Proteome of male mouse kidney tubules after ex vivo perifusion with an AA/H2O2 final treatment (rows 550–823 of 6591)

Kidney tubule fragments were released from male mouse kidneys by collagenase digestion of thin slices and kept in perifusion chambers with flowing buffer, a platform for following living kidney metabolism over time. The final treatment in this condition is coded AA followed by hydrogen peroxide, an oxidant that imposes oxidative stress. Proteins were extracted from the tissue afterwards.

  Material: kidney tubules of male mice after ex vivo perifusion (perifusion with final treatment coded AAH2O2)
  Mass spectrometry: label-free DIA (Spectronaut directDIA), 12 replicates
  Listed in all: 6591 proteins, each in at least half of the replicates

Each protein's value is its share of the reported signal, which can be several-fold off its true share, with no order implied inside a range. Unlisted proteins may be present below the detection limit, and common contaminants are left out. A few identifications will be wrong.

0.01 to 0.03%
{"gene": "Aadac", "description": "Arylacetamide deacetylase"}
{"gene": "Acaa1a", "description": "3-ketoacyl-CoA thiolase A, peroxisomal"}
{"gene": "Acly", "description": "ATP-citrate synthase"}
{"gene": "Acot4", "description": "Peroxisomal succinyl-coenzyme A thioesterase"}
{"gene": "Acot9", "description": "Acyl-coenzyme A thioesterase 9, mitochondrial"}
{"gene": "Acp6", "description": "Lysophosphatidic acid phosphatase type 6"}
{"gene": "Actr1b", "description": "Beta-centractin"}
{"gene": "Actr2", "description": "Actin-related protein 2"}
{"gene": "Actr3", "description": "Actin-related protein 3"}
{"gene": "Acy1", "description": "Aminoacylase-1"}
{"gene": "Add1", "description": "Alpha-adducin"}
{"gene": "Afg3l2", "description": "Mitochondrial inner membrane m-AAA protease component AFG3L2"}
{"gene": "Akr1b10", "description": "Aldo-keto reductase family 1, member B10"}
{"gene": "Alb", "description": "Albumin"}
{"gene": "Aldh1l2", "description": "Mitochondrial 10-formyltetrahydrofolate dehydrogenase"}
{"gene": "Aldh3a2", "description": "Aldehyde dehydrogenase family 3 member A2"}
{"gene": "Alpl", "description": "Alkaline phosphatase, tissue-nonspecific isozyme"}
{"gene": "Ank3", "description": "Ankyrin-3"}
{"gene": "Anxa2", "description": "Annexin A2"}
{"gene": "Anxa6", "description": "Annexin A6"}
{"gene": "Anxa7", "description": "Annexin A7"}
{"gene": "Ap1g1", "description": "AP-1 complex subunit gamma-1"}
{"gene": "Apmap", "description": "Adipocyte plasma membrane-associated protein"}
{"gene": "Apoo", "description": "MICOS complex subunit Mic26"}
{"gene": "Arfip2", "description": "Arfaptin-2"}
{"gene": "Arhgap1", "description": "Rho GTPase-activating protein 1"}
{"gene": "Arl8b", "description": "ADP-ribosylation factor-like protein 8B"}
{"gene": "Arpc1a", "description": "Actin-related protein 2/3 complex subunit 1A"}
{"gene": "Arpc2", "description": "Actin-related protein 2/3 complex subunit 2"}
{"gene": "Arpc4", "description": "Actin-related protein 2/3 complex subunit 4"}
{"gene": "Atp6v0d1", "description": "V-type proton ATPase subunit d 1"}
{"gene": "Auh", "description": "Methylglutaconyl-CoA hydratase, mitochondrial"}
{"gene": "Bcap31", "description": "B-cell receptor-associated protein 31"}
{"gene": "Bcl2l13", "description": "Bcl-2-like protein 13"}
{"gene": "Bdh1", "description": "D-beta-hydroxybutyrate dehydrogenase, mitochondrial"}
{"gene": "Blvra", "description": "Biliverdin reductase A"}
{"gene": "Bpnt1", "description": "3'(2'),5'-bisphosphate nucleotidase 1"}
{"gene": "Btf3l4", "description": "Transcription factor BTF3 homolog 4"}
{"gene": "Cap1", "description": "Adenylyl cyclase-associated protein 1"}
{"gene": "Capza2", "description": "F-actin-capping protein subunit alpha-2"}
{"gene": "Capzb", "description": "F-actin-capping protein subunit beta"}
{"gene": "Cct2", "description": "T-complex protein 1 subunit beta"}
{"gene": "Cct4", "description": "T-complex protein 1 subunit delta"}
{"gene": "Cct5", "description": "T-complex protein 1 subunit epsilon"}
{"gene": "Cct6a", "description": "T-complex protein 1 subunit zeta"}
{"gene": "Cct8", "description": "T-complex protein 1 subunit theta"}
{"gene": "Cda", "description": "Cytidine deaminase"}
{"gene": "Cdc42", "description": "Cell division control protein 42 homolog"}
{"gene": "Cdhr5", "description": "Cadherin-related family member 5"}
{"gene": "Ces2c", "description": "Acylcarnitine hydrolase"}
{"gene": "Chpt1", "description": "Cholinephosphotransferase 1"}
{"gene": "Cisd3", "description": "CDGSH iron-sulfur domain-containing protein 3, mitochondrial"}
{"gene": "Clint1", "description": "Clathrin interactor 1"}
{"gene": "Clybl", "description": "Citramalyl-CoA lyase, mitochondrial"}
{"gene": "Cmbl", "description": "Carboxymethylenebutenolidase homolog"}
{"gene": "Cnn3", "description": "Calponin-3"}
{"gene": "Coa3", "description": "Cytochrome c oxidase assembly factor 3 homolog, mitochondrial"}
{"gene": "Col4a4", "description": "Collagen alpha-4(IV) chain"}
{"gene": "Col4a5", "description": "Col4a5 protein"}
{"gene": "Col6a2", "description": "Collagen alpha-2(VI) chain"}
{"gene": "Comt", "description": "Catechol O-methyltransferase"}
{"gene": "Comtd1", "description": "Catechol O-methyltransferase domain-containing protein 1"}
{"gene": "Copa", "description": "Coatomer subunit alpha"}
{"gene": "Cox6a1", "description": "Cytochrome c oxidase subunit 6A1, mitochondrial"}
{"gene": "Cpt2", "description": "Carnitine O-palmitoyltransferase 2, mitochondrial"}
{"gene": "Csad", "description": "Cysteine sulfinic acid decarboxylase"}
{"gene": "Cth", "description": "Cystathionine gamma-lyase"}
{"gene": "Ctnna1", "description": "Catenin alpha-1"}
{"gene": "Cttn", "description": "Src substrate cortactin"}
{"gene": "Ddx1", "description": "ATP-dependent RNA helicase DDX1"}
{"gene": "Ddx17", "description": "Probable ATP-dependent RNA helicase DDX17"}
{"gene": "Ddx28", "description": "Probable ATP-dependent RNA helicase DDX28"}
{"gene": "Ddx39b", "description": "Spliceosome RNA helicase Ddx39b"}
{"gene": "Dhfr", "description": "Dihydrofolate reductase"}
{"gene": "Dhrs1", "description": "Dehydrogenase/reductase SDR family member 1"}
{"gene": "Dhtkd1", "description": "2-oxoadipate dehydrogenase complex component E1"}
{"gene": "Dpep1", "description": "Dipeptidase 1"}
{"gene": "Dpp4", "description": "Dipeptidyl peptidase 4"}
{"gene": "Dstn", "description": "Destrin"}
{"gene": "Dync1h1", "description": "Cytoplasmic dynein 1 heavy chain 1"}
{"gene": "Eci2", "description": "Enoyl-CoA delta isomerase 2"}
{"gene": "Eci3", "description": "Enoyl-CoA delta isomerase 3, peroxisomal"}
{"gene": "Eef1b", "description": "Elongation factor 1-beta"}
{"gene": "Ehd1", "description": "EH domain-containing protein 1"}
{"gene": "Ehd4", "description": "EH domain-containing protein 4"}
{"gene": "Eif3e", "description": "Eukaryotic translation initiation factor 3 subunit E"}
{"gene": "Eif4a1", "description": "Eukaryotic initiation factor 4A-I"}
{"gene": "Eif4g1", "description": "Eukaryotic translation initiation factor 4 gamma 1"}
{"gene": "Emc2", "description": "ER membrane protein complex subunit 2"}
{"gene": "Epb41l3", "description": "Band 4.1-like protein 3"}
{"gene": "Erlin2", "description": "Erlin-2"}
{"gene": "Erp44", "description": "Endoplasmic reticulum resident protein 44"}
{"gene": "Fam136a", "description": "Protein FAM136A"}
{"gene": "Fam210a", "description": "Protein FAM210A"}
{"gene": "Fam234a", "description": "Protein FAM234A"}
{"gene": "Fech", "description": "Ferrochelatase, mitochondrial"}
{"gene": "Fkbp2", "description": "Peptidyl-prolyl cis-trans isomerase FKBP2"}
{"gene": "Fkbp3", "description": "Peptidyl-prolyl cis-trans isomerase FKBP3"}
{"gene": "Fmo2", "description": "Dimethylaniline monooxygenase [N-oxide-forming] 2"}
{"gene": "Folh1", "description": "Glutamate carboxypeptidase 2"}
{"gene": "Folr1", "description": "Folate receptor alpha"}
{"gene": "Fth1", "description": "Ferritin heavy chain"}
{"gene": "Ftl1", "description": "Ferritin light chain 1"}
{"gene": "Fundc2", "description": "FUN14 domain-containing protein 2"}
{"gene": "Fus", "description": "RNA-binding protein FUS"}
{"gene": "Gfm1", "description": "Elongation factor G, mitochondrial"}
{"gene": "Ghitm", "description": "Growth hormone-inducible transmembrane protein"}
{"gene": "Glg1", "description": "Golgi apparatus protein 1"}
{"gene": "Glo1", "description": "Lactoylglutathione lyase"}
{"gene": "Glyctk", "description": "Glycerate kinase"}
{"gene": "Gm58354", "description": "Solute carrier family 35 member A4"}
{"gene": "Gnai2", "description": "Guanine nucleotide-binding protein G(i) subunit alpha-2"}
{"gene": "Gnpda1", "description": "Glucosamine-6-phosphate deaminase 1"}
{"gene": "Gpd2", "description": "Glycerol-3-phosphate dehydrogenase, mitochondrial"}
{"gene": "Gpx4", "description": "Phospholipid hydroperoxide glutathione peroxidase GPX4"}
{"gene": "Gss", "description": "Glutathione synthetase"}
{"gene": "Gstm5", "description": "Glutathione S-transferase Mu 5"}
{"gene": "Gstt1", "description": "Glutathione S-transferase theta-1"}
{"gene": "Gstt2", "description": "Glutathione S-transferase theta-2"}
{"gene": "H1-5", "description": "Histone H1.5"}
{"gene": "H2az1/H2az2", "description": "Histone H2A.Z"}
{"gene": "Hdgf", "description": "Hepatoma-derived growth factor"}
{"gene": "Hdlbp", "description": "Vigilin"}
{"gene": "Hmgb1", "description": "High mobility group protein B1"}
{"gene": "Hnrnpa3", "description": "Heterogeneous nuclear ribonucleoprotein A3"}
{"gene": "Hnrnpd", "description": "Heterogeneous nuclear ribonucleoprotein D0"}
{"gene": "Hnrnpul2", "description": "Heterogeneous nuclear ribonucleoprotein U-like protein 2"}
{"gene": "Hsd11b2", "description": "11-beta-hydroxysteroid dehydrogenase type 2"}
{"gene": "Hsd3b3", "description": "3 beta-hydroxysteroid dehydrogenase/Delta 5-->4-isomerase type 3"}
{"gene": "Hsd3b4", "description": "NADPH-dependent 3-keto-steroid reductase Hsd3b4"}
{"gene": "Hykk", "description": "Hydroxylysine kinase"}
{"gene": "Ilk", "description": "Scaffold protein ILK"}
{"gene": "Iscu", "description": "Iron-sulfur cluster assembly enzyme ISCU"}
{"gene": "Isoc1", "description": "Isochorismatase domain-containing protein 1"}
{"gene": "Khk", "description": "Ketohexokinase"}
{"gene": "Krt19", "description": "Keratin, type I cytoskeletal 19"}
{"gene": "L2hgdh", "description": "L-2-hydroxyglutarate dehydrogenase, mitochondrial"}
{"gene": "Lactb", "description": "Serine beta-lactamase-like protein LACTB, mitochondrial"}
{"gene": "Lamb1", "description": "Laminin subunit beta-1"}
{"gene": "Lars2", "description": "Probable leucine--tRNA ligase, mitochondrial"}
{"gene": "Letm1", "description": "Mitochondrial proton/calcium exchanger protein"}
{"gene": "Lman2", "description": "Vesicular integral-membrane protein VIP36"}
{"gene": "Lonp1", "description": "Lon protease homolog, mitochondrial"}
{"gene": "Lpp", "description": "Lipoma-preferred partner homolog"}
{"gene": "Lyplal1", "description": "Lysophospholipase-like protein 1"}
{"gene": "Lyrm4", "description": "LYR motif-containing protein 4"}
{"gene": "Magt1", "description": "Dolichyl-diphosphooligosaccharide--protein glycosyltransferase subunit MAGT1"}
{"gene": "Map3k5", "description": "Mitogen-activated protein kinase kinase kinase 5"}
{"gene": "Mecr", "description": "Enoyl-[acyl-carrier-protein] reductase, mitochondrial"}
{"gene": "Mep1a", "description": "Meprin A subunit alpha"}
{"gene": "Micos10", "description": "MICOS complex subunit Mic10"}
{"gene": "Micos13", "description": "MICOS complex subunit MIC13"}
{"gene": "Mlec", "description": "Malectin"}
{"gene": "Mlycd", "description": "Malonyl-CoA decarboxylase, mitochondrial"}
{"gene": "Mmut", "description": "Methylmalonyl-CoA mutase, mitochondrial"}
{"gene": "Mpp1", "description": "55 kDa erythrocyte membrane protein"}
{"gene": "Mpst", "description": "3-mercaptopyruvate sulfurtransferase"}
{"gene": "Mpv17l", "description": "Mpv17-like protein"}
{"gene": "Mrpl12", "description": "Large ribosomal subunit protein bL12m"}
{"gene": "Mrpl9", "description": "Large ribosomal subunit protein bL9m"}
{"gene": "Mrps5", "description": "Small ribosomal subunit protein uS5m"}
{"gene": "Msn", "description": "Moesin"}
{"gene": "Mtch1", "description": "Mitochondrial carrier homolog 1"}
{"gene": "Mtcl1", "description": "Microtubule cross-linking factor 1"}
{"gene": "Mtx1", "description": "Metaxin-1"}
{"gene": "Mtx2", "description": "Metaxin-2"}
{"gene": "Myl12b", "description": "Myosin regulatory light chain 12B"}
{"gene": "Myl6b", "description": "Myosin light chain 6B"}
{"gene": "Myo1c", "description": "Unconventional myosin-Ic"}
{"gene": "Nat8", "description": "N-acetyltransferase 8"}
{"gene": "Nccrp1", "description": "F-box only protein 50"}
{"gene": "Ncl", "description": "Nucleolin"}
{"gene": "Ncln", "description": "BOS complex subunit NCLN"}
{"gene": "Ndufa5", "description": "NADH dehydrogenase [ubiquinone] 1 alpha subcomplex subunit 5"}
{"gene": "Ndufa8", "description": "NADH dehydrogenase [ubiquinone] 1 alpha subcomplex subunit 8"}
{"gene": "Ndufaf1", "description": "Complex I intermediate-associated protein 30, mitochondrial"}
{"gene": "Ndufb9", "description": "NADH dehydrogenase [ubiquinone] 1 beta subcomplex subunit 9"}
{"gene": "Nfs1", "description": "Cysteine desulfurase"}
{"gene": "Nid1", "description": "Nidogen-1"}
{"gene": "Nipsnap1", "description": "Protein NipSnap homolog 1"}
{"gene": "Nipsnap2", "description": "Protein NipSnap homolog 2"}
{"gene": "Nit2", "description": "Omega-amidase NIT2"}
{"gene": "Nme1", "description": "Nucleoside diphosphate kinase A"}
{"gene": "Nomo1", "description": "BOS complex subunit NOMO1"}
{"gene": "Npl", "description": "N-acetylneuraminate lyase"}
{"gene": "Nsf", "description": "Vesicle-fusing ATPase"}
{"gene": "Ociad1", "description": "OCIA domain-containing protein 1"}
{"gene": "Pabpc1", "description": "Polyadenylate-binding protein 1"}
{"gene": "Paics", "description": "Bifunctional phosphoribosylaminoimidazole carboxylase/phosphoribosylaminoimidazole succinocarboxamide synthetase"}
{"gene": "Pcbp2", "description": "Poly(rC)-binding protein 2"}
{"gene": "Pdk2", "description": "[Pyruvate dehydrogenase (acetyl-transferring)] kinase isozyme 2, mitochondrial"}
{"gene": "Pebp1", "description": "Phosphatidylethanolamine-binding protein 1"}
{"gene": "Pfn1", "description": "Profilin-1"}
{"gene": "Pgam2", "description": "Phosphoglycerate mutase 2"}
{"gene": "Pgls", "description": "6-phosphogluconolactonase"}
{"gene": "Pgm1", "description": "Phosphoglucomutase-1"}
{"gene": "Phyh", "description": "Phytanoyl-CoA dioxygenase, peroxisomal"}
{"gene": "Pitrm1", "description": "Presequence protease, mitochondrial"}
{"gene": "Plpbp", "description": "Pyridoxal phosphate homeostasis protein"}
{"gene": "Ppif", "description": "Peptidyl-prolyl cis-trans isomerase F, mitochondrial"}
{"gene": "Psma1", "description": "Proteasome subunit alpha type-1"}
{"gene": "Psma2", "description": "Proteasome subunit alpha type-2"}
{"gene": "Psmb1", "description": "Proteasome subunit beta type-1"}
{"gene": "Psmb5", "description": "Proteasome subunit beta type-5"}
{"gene": "Psmb6", "description": "Proteasome subunit beta type-6"}
{"gene": "Psmd11", "description": "26S proteasome non-ATPase regulatory subunit 11"}
{"gene": "Ptbp1", "description": "Polypyrimidine tract-binding protein 1"}
{"gene": "Ptges2", "description": "Prostaglandin E synthase 2"}
{"gene": "Ptgr2", "description": "Prostaglandin reductase 2"}
{"gene": "Ptgr3", "description": "Prostaglandin reductase-3"}
{"gene": "Pxmp2", "description": "Peroxisomal membrane protein 2"}
{"gene": "Q8VE95", "description": "UPF0598 protein C8orf82 homolog"}
{"gene": "Rab10", "description": "Ras-related protein Rab-10"}
{"gene": "Rab14", "description": "Ras-related protein Rab-14"}
{"gene": "Rab18", "description": "Ras-related protein Rab-18"}
{"gene": "Rab2a", "description": "Ras-related protein Rab-2A"}
{"gene": "Rack1", "description": "Small ribosomal subunit protein RACK1"}
{"gene": "Rbmx", "description": "RNA-binding motif protein, X chromosome"}
{"gene": "Rdh16", "description": "Retinol dehydrogenase 16"}
{"gene": "Ren1", "description": "Renin-1"}
{"gene": "Rpl13a", "description": "Large ribosomal subunit protein uL13"}
{"gene": "Rpl14", "description": "Large ribosomal subunit protein eL14"}
{"gene": "Rpl21", "description": "Large ribosomal subunit protein eL21"}
{"gene": "Rpl23a", "description": "Large ribosomal subunit protein uL23"}
{"gene": "Rpl29", "description": "Large ribosomal subunit protein eL29"}
{"gene": "Rpl34", "description": "Large ribosomal subunit protein eL34"}
{"gene": "Rpl38", "description": "Large ribosomal subunit protein eL38"}
{"gene": "Rpl9", "description": "Large ribosomal subunit protein uL6"}
{"gene": "Rplp0", "description": "Large ribosomal subunit protein uL10"}
{"gene": "Rpn2", "description": "Dolichyl-diphosphooligosaccharide--protein glycosyltransferase subunit 2"}
{"gene": "Rps12", "description": "Small ribosomal subunit protein eS12"}
{"gene": "Rps13", "description": "Small ribosomal subunit protein uS15"}
{"gene": "Sar1b", "description": "Small COPII coat GTPase SAR1B"}
{"gene": "Scly", "description": "Selenocysteine lyase"}
{"gene": "Sco1", "description": "Protein SCO1 homolog, mitochondrial"}
{"gene": "Sdhd", "description": "Succinate dehydrogenase [ubiquinone] cytochrome b small subunit, mitochondrial"}
{"gene": "Sephs2", "description": "Selenide, water dikinase 2"}
{"gene": "Sfxn2", "description": "Sideroflexin-2"}
{"gene": "Sil1", "description": "Nucleotide exchange factor SIL1"}
{"gene": "Slc12a1", "description": "Solute carrier family 12 member 1"}
{"gene": "Slc12a3", "description": "Solute carrier family 12 member 3"}
{"gene": "Slc25a45", "description": "Solute carrier family 25 member 45"}
{"gene": "Slc3a1", "description": "Amino acid transporter heavy chain SLC3A1"}
{"gene": "Slc5a12", "description": "Sodium-coupled monocarboxylate transporter 2"}
{"gene": "Slc7a8", "description": "Large neutral amino acids transporter small subunit 2"}
{"gene": "Snd1", "description": "Staphylococcal nuclease domain-containing protein 1"}
{"gene": "Snx6", "description": "Sorting nexin-6"}
{"gene": "Srsf2", "description": "Serine/arginine-rich splicing factor 2"}
{"gene": "Srsf7", "description": "Serine/arginine-rich splicing factor 7"}
{"gene": "Ssbp1", "description": "Single-stranded DNA-binding protein, mitochondrial"}
{"gene": "St13", "description": "Hsc70-interacting protein"}
{"gene": "Suox", "description": "Sulfite oxidase, mitochondrial"}
{"gene": "Taco1", "description": "Translational activator of cytochrome c oxidase 1"}
{"gene": "Tardbp", "description": "TAR DNA-binding protein 43"}
{"gene": "Tcp1", "description": "T-complex protein 1 subunit alpha"}
{"gene": "Thnsl2", "description": "Threonine synthase-like 2"}
{"gene": "Tln1", "description": "Talin-1"}
{"gene": "Tmed10", "description": "Transmembrane emp24 domain-containing protein 10"}
{"gene": "Tmem126a", "description": "Transmembrane protein 126A"}
{"gene": "Tmem33", "description": "Transmembrane protein 33"}
{"gene": "Tpm4", "description": "Tropomyosin alpha-4 chain"}
{"gene": "Trmt11", "description": "tRNA (guanine(10)-N(2))-methyltransferase TRMT11"}
{"gene": "Ttr", "description": "Transthyretin"}
{"gene": "Txndc12", "description": "Thioredoxin domain-containing protein 12"}
{"gene": "Txndc17", "description": "Thioredoxin domain-containing protein 17"}
{"gene": "U2surp", "description": "U2 snRNP-associated SURP motif-containing protein"}
{"gene": "Uap1l1", "description": "UDP-N-acetylhexosamine pyrophosphorylase-like protein 1"}
{"gene": "Ube2l3", "description": "Ubiquitin-conjugating enzyme E2 L3"}
{"gene": "Ube2v1", "description": "Ubiquitin-conjugating enzyme E2 variant 1"}
{"gene": "Ugt2b38", "description": "UDP glucuronosyltransferase 2 family, polypeptide B38"}
{"gene": "Xpnpep1", "description": "Xaa-Pro aminopeptidase 1"}
{"gene": "Xylb", "description": "Xylulose kinase"}
{"gene": "Ywhag", "description": "14-3-3 protein gamma"}
{"gene": "Zfyve9", "description": "Zinc finger FYVE domain-containing protein"}